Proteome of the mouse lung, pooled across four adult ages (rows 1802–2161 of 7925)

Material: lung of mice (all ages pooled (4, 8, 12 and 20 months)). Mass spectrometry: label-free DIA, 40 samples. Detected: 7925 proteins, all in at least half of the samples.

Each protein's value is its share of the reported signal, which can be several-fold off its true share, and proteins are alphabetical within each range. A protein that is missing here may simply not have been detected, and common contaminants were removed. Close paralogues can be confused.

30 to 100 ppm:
  RIKEN cDNA 4931406C07 gene (4931406C07Rik)
  AP2-associated protein kinase 1 (Aak1)
  Alanine--tRNA ligase, cytoplasmic (Aars1)
  Phospholipid-transporting ATPase ABCA3 (Abca3)
  ATP-binding cassette sub-family F member 1 (Abcf1)
  sn-1-specific diacylglycerol lipase ABHD11 (Abhd11)
  Long-chain-fatty-acid--CoA ligase 6 (Acsl6)
  Adenosine deaminase (Ada)
  Adhesion G protein-coupled receptor F5 (Adgrf5)
  Afamin (Afm)
  S-adenosylhomocysteine hydrolase-like protein 1 (Ahcyl1)
  Activator of 90 kDa heat shock protein ATPase homolog 1 (Ahsa1)
  N-acetylglucosamine-6-phosphate deacetylase (Amdhd2)
  AP-1 complex subunit mu-1 (Ap1m1)
  Apoptotic protease-activating factor 1 (Apaf1)
  Methylthioribulose-1-phosphate dehydratase (Apip)
  Amyloid-beta precursor protein (App)
  DCC-interacting protein 13-alpha (Appl1)
  Rho GTPase-activating protein 17 (Arhgap17)
  Rho GTPase-activating protein 31 (Arhgap31)
  Rho GTPase-activating protein 6 (Arhgap6)
  ADP-ribosylation factor-like protein 3 (Arl3)
  Aspartyl/asparaginyl beta-hydroxylase (Asph)
  Sodium/potassium-transporting ATPase subunit alpha-2 (Atp1a2)
  V-type proton ATPase 116 kDa subunit a 1 (Atp6v0a1)
  V-type proton ATPase subunit G 1 (Atp6v1g1)
  Phospholipid-transporting ATPase IA (Atp8a1)
  BAG family molecular chaperone regulator 3 (Bag3)
  Myc box-dependent-interacting protein 1 (Bin1)
  BPI fold-containing family B member 1 (Bpifb1)
  Complement C4-B (C4b)
  Complement C5 (C5)
  Carbonic anhydrase 14 (Ca14)
  Calcium-binding protein 39 (Cab39)
  Calcium-binding protein 39-like (Cab39l)
  Voltage-dependent calcium channel subunit alpha-2/delta-1 (Cacna2d1)
  Calcyclin-binding protein (Cacybp)
  Multifunctional protein CAD (Cad)
  Calcium-regulated heat stable protein 1 (Carhsp1)
  F-actin-uncapping protein LRRC16A (Carmil1)
  Calsequestrin-2 (Casq2)
  3-oxoacyl-[acyl-carrier-protein] reductase (Cbr4)
  CD2-associated protein (Cd2ap)
  Macrosialin (Cd68)
  Cell division cycle 5-like protein (Cdc5l)
  Complement factor B (Cfb)
  Complement factor I (Cfi)
  CGG triplet repeat-binding protein 1 (Cggbp1)
  Charged multivesicular body protein 1a (Chmp1a)
  Charged multivesicular body protein 1B1 (Chmp1b1)
  Clathrin interactor 1 (Clint1)
  2',3'-cyclic-nucleotide 3'-phosphodiesterase (Cnp)
  Protein canopy homolog 4 (Cnpy4)
  Cordon-bleu protein-like 1 (Cobll1)
  Collagen alpha-1(XIV) chain (Col14a1)
  Collagen alpha-4(IV) chain (Col4a4)
  COP9 signalosome complex subunit 2 (Cops2)
  COP9 signalosome complex subunit 8 (Cops8)
  Coatomer subunit zeta-1 (Copz1)
  Cytochrome c oxidase subunit 7A1, mitochondrial (Cox7a1)
  Carbamoyl-phosphate synthase [ammonia], mitochondrial (Cps1)
  Carnitine O-acetyltransferase (Crat)
  Protein CREG1 (Creg1)
  Chondroitin sulfate proteoglycan 4 (Cspg4)
  Cysteine and glycine-rich protein 3 (Csrp3)
  Catenin alpha-2 (Ctnna2)
  Cathepsin G (Ctsg)
  NADH-cytochrome b5 reductase 1 (Cyb5r1)
  Cytoglobin (Cygb)
  Cytochrome P450 2A5 (Cyp2a5)
  Cytochrome P450 (Cyp2d22)
  CXXC motif containing zinc binding protein (Czib)
  Dynactin subunit 4 (Dctn4)
  Dynactin subunit 6 (Dctn6)
  ATP-dependent RNA helicase DDX19A (Ddx19a)
  Density-regulated protein (Denr)
  Trans-1,2-dihydrobenzene-1,2-diol dehydrogenase (Dhdh)
  H/ACA ribonucleoprotein complex subunit DKC1 (Dkc1)
  Disks large homolog 1 (Dlg1)
  DnaJ homolog subfamily A member 3, mitochondrial (Dnaja3)
  DnaJ homolog subfamily B member 4 (Dnajb4)
  DnaJ homolog subfamily C member 3 (Dnajc3)
  Dolichol-phosphate mannosyltransferase subunit 1 (Dpm1)
  Dynein light chain Tctex-type 3 (Dynlt3)
  3-beta-hydroxysteroid-Delta(8),Delta(7)-isomerase (Ebp)
  Endothelin-converting enzyme 1 (Ece1)
  Enoyl-CoA delta isomerase 2 (Eci2)
  EGF-containing fibulin-like extracellular matrix protein 2 (Efemp2)
  EF-hand domain-containing protein D2 (Efhd2)
  Eukaryotic translation initiation factor 1A, X-chromosomal (Eif1ax)
  Eukaryotic translation initiation factor 2A (Eif2a)
  Eukaryotic translation initiation factor 3 subunit D (Eif3d)
  Eukaryotic translation initiation factor 3 subunit F (Eif3f)
  Eukaryotic translation initiation factor 3 subunit I (Eif3i)
  Eukaryotic translation initiation factor 3 subunit L (Eif3l)
  Eukaryotic translation initiation factor 4E type 2 (Eif4e2)
  Eukaryotic translation initiation factor 5 (Eif5)
  Engulfment and cell motility protein 1 (Elmo1)
  Elongin-C (Eloc)
  Very long chain fatty acid elongase 1 (Elovl1)
  Embigin (Emb)
  ER membrane protein complex subunit 3 (Emc3)
  EMILIN-1 (Emilin1)
  Epithelial cell adhesion molecule (Epcam)
  Epsin-2 (Epn2)
  Epidermal growth factor receptor substrate 15-like 1 (Eps15l1)
  Endoplasmic reticulum-Golgi intermediate compartment protein 1 (Ergic1)
  Protein FAM162B (Fam162b)
  Protein FAM177A1 (Fam177a1)
  Protein FAM25A (Fam25a)
  Protein FAM91A1 (Fam91a1)
  Phenylalanine--tRNA ligase alpha subunit (Farsa)
  Phenylalanine--tRNA ligase beta subunit (Farsb)
  Filamin-binding LIM protein 1 (Fblim1)
  F-BAR domain only protein 2 (Fcho2)
  Formin-like protein 3 (Fmnl3)
  Protein FRG1 (Frg1)
  Guanylate-binding protein 7 (Gbp7)
  Lysophospholipase D GDPD1 (Gdpd1)
  Golgi to ER traffic protein 4 homolog (Get4)
  Elongation factor G, mitochondrial (Gfm1)
  ADP-ribosylation factor-binding protein GGA1 (Gga1)
  Golgi-associated plant pathogenesis-related protein 1 (Glipr2)
  Glutaminase kidney isoform, mitochondrial (Gls)
  Guanine nucleotide-binding protein G(i) subunit alpha-1 (Gnai1)
  N-acetylglucosamine-6-sulfatase (Gns)
  Golgin subfamily A member 2 (Golga2)
  Neuronal membrane glycoprotein M6-a (Gpm6a)
  Neuronal membrane glycoprotein M6-b (Gpm6b)
  GrpE protein homolog 1, mitochondrial (Grpel1)
  Gasdermin-D (Gsdmd)
  Eukaryotic peptide chain release factor GTP-binding subunit ERF3A (Gspt1)
  Glutathione S-transferase A2 (Gsta2)
  Glutathione S-transferase Mu 5 (Gstm5)
  Beta-glucuronidase (Gusb)
  Hydroxyacylglutathione hydrolase, mitochondrial (Hagh)
  Tyrosine-protein kinase HCK (Hck)
  Hydroxymethylglutaryl-CoA synthase, mitochondrial (Hmgcs2)
  Homer protein homolog 3 (Homer3)
  Heat shock protein beta-8 (Hspb8)
  Heat shock protein 105 kDa (Hsph1)
  E3 ubiquitin-protein ligase HUWE1 (Huwe1)
  Immediate early response 3-interacting protein 1 (Ier3ip1)
  Interferon-induced 35 kDa protein homolog (Ifi35)
  Immunoglobulin kappa variable 6-13 (Igkv6-13)
  Interleukin enhancer-binding factor 3 (Ilf3)
  Inhibitor of carbonic anhydrase (Inhca)
  Integrin alpha-V (Itgav)
  Integrin beta-5 (Itgb5)
  Inter alpha-trypsin inhibitor, heavy chain 4 (Itih4)
  Inosine triphosphate pyrophosphatase (Itpa)
  Lysine-specific histone demethylase 1A (Kdm1a)
  3-ketodihydrosphingosine reductase (Kdsr)
  Alpha-ketoglutarate dehydrogenase component 4 (Kgd4)
  Kinesin light chain 1 (Klc1)
  Laminin subunit beta-3 (Lamb3)
  Leucyl-cystinyl aminopeptidase (Lnpep)
  Lysophospholipid acyltransferase 5 (Lpcat3)
  U6 snRNA-associated Sm-like protein LSm6 (Lsm6)
  U6 snRNA-associated Sm-like protein LSm8 (Lsm8)
  Mitogen-activated protein kinase kinase kinase 20 (Map3k20)
  MAP7 domain-containing protein 1 (Map7d1)
  Methionine--tRNA ligase, cytoplasmic (Mars1)
  Mitochondrial antiviral-signaling protein (Mavs)
  Myelin basic protein (Mbp)
  Calcium uniporter protein, mitochondrial (Mcu)
  Enoyl-[acyl-carrier-protein] reductase, mitochondrial (Mecr)
  LRP chaperone MESD (Mesd)
  Methyltransferase-like 26 (Mettl26)
  MAGUK p55 subfamily member 2 (Mpp2)
  3-mercaptopyruvate sulfurtransferase (Mpst)
  Cytochrome b (Mt-Cyb)
  Metaxin-1 (Mtx1)
  Myc target protein 1 (Myct1)
  Myelin expression factor 2 (Myef2)
  Myosin-1 (Myh1)
  Myosin-8 (Myh8)
  Myomesin 2 (Myom2)
  N-acylethanolamine-hydrolyzing acid amidase (Naaa)
  Nicotinamide phosphoribosyltransferase (Nampt)
  Gamma-soluble NSF attachment protein (Napg)
  Neurocalcin-delta (Ncald)
  SH2/SH3 adapter protein Nck1 (Nck1)
  NADH dehydrogenase [ubiquinone] 1 alpha subcomplex subunit 12 (Ndufa12)
  NADH dehydrogenase [ubiquinone] 1 alpha subcomplex subunit 2 (Ndufa2)
  NADH dehydrogenase [ubiquinone] 1 alpha subcomplex subunit 6 (Ndufa6)
  NADH dehydrogenase [ubiquinone] 1 beta subcomplex subunit 6 (Ndufb6)
  NADH dehydrogenase [ubiquinone] iron-sulfur protein 6, mitochondrial (Ndufs6)
  Complex I-9kD (Ndufv3)
  Adaptin ear-binding coat-associated protein 2 (Necap2)
  Serine/threonine-protein kinase Nek7 (Nek7)
  Nestin (Nes)
  Nuclear factor NF-kappa-B p105 subunit (Nfkb1)
  Omega-amidase NIT2 (Nit2)
  Glycylpeptide N-tetradecanoyltransferase 1 (Nmt1)
  Nucleolar protein 58 (Nop58)
  Natriuretic peptides A (Nppa)
  Nucleobindin-2 (Nucb2)
  Nuclear pore complex protein Nup160 (Nup160)
  Nucleoredoxin (Nxn)
  Polyadenylate-binding protein 2 (Pabpn1)
  Protein PALS1 (Pals1)
  Peroxisomal N(1)-acetyl-spermine/spermidine oxidase (Paox)
  Bifunctional 3'-phosphoadenosine 5'-phosphosulfate synthase 2 (Papss2)
  InaD-like protein (Patj)
  PRKC apoptosis WT1 regulator protein (Pawr)
  PEST proteolytic signal-containing nuclear protein (Pcnp)
  28 kDa heat- and acid-stable phosphoprotein (Pdap1)
  Programmed cell death protein 5 (Pdcd5)
  Pyruvate dehydrogenase protein X component, mitochondrial (Pdhx)
  Peflin (Pef1)
  Xaa-Pro dipeptidase (Pepd)
  Profilin-2 (Pfn2)
  Peptidoglycan recognition protein 1 (Pglyrp1)
  D-3-phosphoglycerate dehydrogenase (Phgdh)
  14 kDa phosphohistidine phosphatase (Phpt1)
  Cytosolic phospholipase A2 (Pla2g4a)
  Phospholipase B-like 1 (Plbd1)
  1-phosphatidylinositol 4,5-bisphosphate phosphodiesterase beta-3 (Plcb3)
  1-phosphatidylinositol 4,5-bisphosphate phosphodiesterase delta-1 (Plcd1)
  Pleckstrin (Plek)
  Pyridoxine-5'-phosphate oxidase (Pnpo)
  Protein O-glucosyltransferase 3 (Poglut3)
  Serum paraoxonase/arylesterase 2 (Pon2)
  Peptidyl-prolyl cis-trans isomerase H (Ppih)
  Peptidyl-prolyl cis-trans isomerase-like 1 (Ppil1)
  Protein phosphatase 1B (Ppm1b)
  Protein phosphatase 1G (Ppm1g)
  Protein phosphatase 1 regulatory subunit 12B (Ppp1r12b)
  Apoptosis-stimulating of p53 protein 1 (Ppp1r13b)
  Serine/threonine-protein phosphatase 2A catalytic subunit alpha isoform (Ppp2ca)
  Serine/threonine-protein phosphatase 2A 55 kDa regulatory subunit B alpha isoform (Ppp2r2a)
  Serine/threonine-protein phosphatase 2A 56 kDa regulatory subunit (Ppp2r5d)
  Serine/threonine-protein phosphatase 6 catalytic subunit (Ppp6c)
  Polyglutamine-binding protein 1 (Pqbp1)
  Guanine nucleotide-exchange factor SEC12 (Preb)
  5'-AMP-activated protein kinase catalytic subunit alpha-1 (Prkaa1)
  Protein kinase C delta type (Prkcd)
  Protein kinase C iota type (Prkci)
  Protein arginine N-methyltransferase 1 (Prmt1)
  Pre-mRNA-processing-splicing factor 8 (Prpf8)
  Mast cell protease-11 (Prss34)
  Proteasome subunit beta type-10 (Psmb10)
  Proteasome subunit beta type-5 (Psmb5)
  Tyrosine-protein phosphatase non-receptor type 11 (Ptpn11)
  6-pyruvoyl tetrahydrobiopterin synthase (Pts)
  Pituitary tumor-transforming gene 1 protein-interacting protein (Pttg1ip)
  Poly(U)-binding-splicing factor PUF60 (Puf60)
  Pyrroline-5-carboxylate reductase 2 (Pycr2)
  Pyrroline-5-carboxylate reductase 3 (Pycr3)
  Glycogen phosphorylase, liver form (Pygl)
  Uncharacterized protein C1orf198 homolog (Q8C3W1)
  Ras-related protein Rab-12 (Rab12)
  Ras-related protein Rab-22A (Rab22a)
  Ras-related protein Rab-27A (Rab27a)
  Double-strand-break repair protein rad21 homolog (Rad21)
  UV excision repair protein RAD23 homolog A (Rad23a)
  Ankycorbin (Rai14)
  RNA binding motif protein, X-linked-like-1 (Rbmxl1)
  Regulator of chromosome condensation (Rcc1)
  Reticulocalbin-1 (Rcn1)
  CapZ-interacting protein (Rcsd1)
  Retinol dehydrogenase 14 (Rdh14)
  Receptor expression-enhancing protein 6 (Reep6)
  Mitochondrial Rho GTPase 1 (Rhot1)
  Regulator of microtubule dynamics protein 1 (Rmdn1)
  Roundabout homolog 2 (Robo2)
  Ribose-5-phosphate isomerase (Rpia)
  Regulation of nuclear pre-mRNA domain-containing protein 1B (Rprd1b)
  Small ribosomal subunit protein eS27-like (Rps27l)
  Ribosomal protein S6 kinase alpha-3 (Rps6ka3)
  SUMO-activating enzyme subunit 1 (Sae1)
  Small COPII coat GTPase SAR1B (Sar1b)
  Secernin-1 (Scrn1)
  Protein SEC13 homolog (Sec13)
  Sec24-related gene family, member C (S. cerevisiae) (Sec24c)
  Selenoprotein F (Selenof)
  Selenide, water dikinase 1 (Sephs1)
  O-phosphoseryl-tRNA(Sec) selenium transferase (Sepsecs)
  Heparin cofactor 2 (Serpind1)
  Plasma protease C1 inhibitor (Serping1)
  Splicing factor 3B subunit 1 (Sf3b1)
  Endophilin-A2 (Sh3gl1)
  Endophilin-B1 (Sh3glb1)
  Serine hydroxymethyltransferase, mitochondrial (Shmt2)
  NAD-dependent protein deacetylase sirtuin-2 (Sirt2)
  Choline transporter-like protein 1 (Slc44a1)
  Sodium- and chloride-dependent neutral and basic amino acid transporter B(0+) (Slc6a14)
  WD40 repeat-containing protein SMU1 (Smu1)
  Alpha-synuclein (Snca)
  U5 small nuclear ribonucleoprotein 200 kDa helicase (Snrnp200)
  U2 small nuclear ribonucleoprotein A' (Snrpa1)
  Beta-1-syntrophin (Sntb1)
  Sorting nexin-18 (Snx18)
  Sorting nexin-9 (Snx9)
  Nuclear autoantigen Sp-100 (Sp100)
  C-Jun-amino-terminal kinase-interacting protein 4 (Spag9)
  SPARC-like protein 1 (Sparcl1)
  Spectrin alpha chain, erythrocytic 1 (Spta1)
  Spermidine synthase (Srm)
  Signal recognition particle 9 kDa protein (Srp9)
  Serine/arginine repetitive matrix protein 2 (Srrm2)
  Serine/arginine-rich splicing factor 4 (Srsf4)
  Serine/arginine-rich splicing factor 5 (Srsf5)
  Single-stranded DNA-binding protein, mitochondrial (Ssbp1)
  Translocon-associated protein subunit gamma (Ssr3)
  START domain-containing protein 10 (Stard10)
  Signal transducer and activator of transcription 5B (Stat5b)
  Serine/threonine-protein kinase 24 (Stk24)
  Serine/threonine-protein kinase 4 (Stk4)
  Stathmin-2 (Stmn2)
  Serine-threonine kinase receptor-associated protein (Strap)
  Dolichyl-diphosphooligosaccharide--protein glycosyltransferase subunit STT3B (Stt3b)
  E3 ubiquitin-protein ligase CHIP (Stub1)
  Syntaxin-binding protein 1 (Stxbp1)
  Syntaxin-binding protein 2 (Stxbp2)
  Syntaxin-binding protein 3 (Stxbp3)
  Protein SGT1 homolog (Sugt1)
  SUN domain-containing protein 2 (Sun2)
  Supervillin (Svil)
  Tumor-associated calcium signal transducer 2 (Tacstd2)
  Serine/threonine-protein kinase TAO3 (Taok3)
  TBC1 domain family member 17 (Tbc1d17)
  Tubulin-folding cofactor B (Tbcb)
  Tubulin-specific chaperone cofactor E-like protein (Tbcel)
  Thimet oligopeptidase (Thop1)
  Talin-2 (Tln2)
  Transmembrane emp24 domain-containing protein 4 (Tmed4)
  Transmembrane protein 100 (Tmem100)
  Thioredoxin-related transmembrane protein 1 (Tmx1)
  Tenascin XB (Tnxb)
  TOM1-like protein 2 (Tom1l2)
  Mitochondrial import receptor subunit TOM22 homolog (Tomm22)
  Mitochondrial import receptor subunit TOM70 (Tomm70)
  DNA topoisomerase 2-beta (Top2b)
  Tripeptidyl-peptidase 2 (Tpp2)
  Tubulin polymerization-promoting protein (Tppp)
  Cdc42-interacting protein 4 (Trip10)
  Tetraspanin-7 (Tspan7)
  Tubulin--tyrosine ligase-like protein 12 (Ttll12)
  Ubiquitin-conjugating enzyme E2 G2 (Ube2g2)
  Ubiquitin/ISG15-conjugating enzyme E2 L6 (Ube2l6)
  Ubiquitin-conjugating enzyme E2 variant 1 (Ube2v1)
  Ubiquitin-like protein 5 (Ubl5)
  UBX domain-containing protein 1 (Ubxn1)
  Ufm1-specific protease 2 (Ufsp2)
  UDP-glucuronosyltransferase (Ugt2b1)
  Uridine phosphorylase 1 (Upp1)
  Ubiquitin carboxyl-terminal hydrolase 10 (Usp10)
  Ubiquitin carboxyl-terminal hydrolase 9X (Usp9x)
  Vesicle-associated membrane protein 3 (Vamp3)
  Vesicle-associated membrane protein 5 (Vamp5)
  Vacuolar protein-sorting-associated protein 25 (Vps25)
  Vacuolar protein-sorting-associated protein 36 (Vps36)
  Vacuolar protein sorting-associated protein 4B (Vps4b)
  Actin nucleation-promoting factor WASL (Wasl)
  Serine/threonine-protein kinase WNK1 (Wnk1)
  Tyrosine-protein kinase Yes (Yes1)
  Protein YIPF5 (Yipf5)
  BUB3-interacting and GLEBS motif-containing protein ZNF207 (Znf207)